# Cricetulus griseus I79_017809, 26S proteasome non-ATPase regulatory subunit 2

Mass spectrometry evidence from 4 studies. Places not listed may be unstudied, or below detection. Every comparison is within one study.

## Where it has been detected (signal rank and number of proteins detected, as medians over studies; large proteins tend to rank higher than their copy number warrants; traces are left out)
CHO-K1 cells; rank 300 of 4400 (3 studies, 170 to 390)
CHO-K1GS cells; rank 400 of 4700 (1 study)

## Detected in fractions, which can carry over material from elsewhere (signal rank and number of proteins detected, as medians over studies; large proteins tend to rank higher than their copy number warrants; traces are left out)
CHO cells, subcellular fractions pooled; rank 780 of 4600 (1 study)